# TG 18:1_18:2_24:1

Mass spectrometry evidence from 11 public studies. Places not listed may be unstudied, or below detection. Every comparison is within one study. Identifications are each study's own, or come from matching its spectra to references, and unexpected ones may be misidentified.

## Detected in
* liver (Mus musculus) | 2 studies
* Abram cells (Canis lupus familiaris) | 1 study
* Angus cells (Canis lupus familiaris) | 1 study
* C2 cells (Canis lupus familiaris) | 1 study
* CML6M cells (Canis lupus familiaris) | 1 study
* CMT12 cells (Canis lupus familiaris) | 1 study
* CMT27 cells (Canis lupus familiaris) | 1 study
* D17 cells (Canis lupus familiaris) | 1 study
* Gracie cells (Canis lupus familiaris) | 1 study
* Moresco cells (Canis lupus familiaris) | 1 study
* Tyler1 cells (Canis lupus familiaris) | 1 study
* Yamane cells (Canis lupus familiaris) | 1 study
* skeletal muscle (Danio rerio) | 1 study
* dedifferentiated liposarcoma cells (Homo sapiens) | 1 study
* blood plasma (Homo sapiens) | 1 study
* bone (Homo sapiens) | 1 study
* MIA PaCa-2 cells (Homo sapiens) | 1 study
* white adipose tissue (Homo sapiens) | 1 study
* inguinal adipose tissue (Mus musculus) | 1 study
* perigonadal adipose tissue (Mus musculus) | 1 study
* liver tumor (Mus musculus) | 1 study
* perigonadal white adipose tissue (Mus musculus) | 1 study

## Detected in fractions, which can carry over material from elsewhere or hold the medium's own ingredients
* skeletal muscle, mitochondria (Mus musculus) | 1 study

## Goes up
* hepatocyte-specific Fitm2 knockout vs floxed control — liver of chow-fed mice — 2.4x (n=5)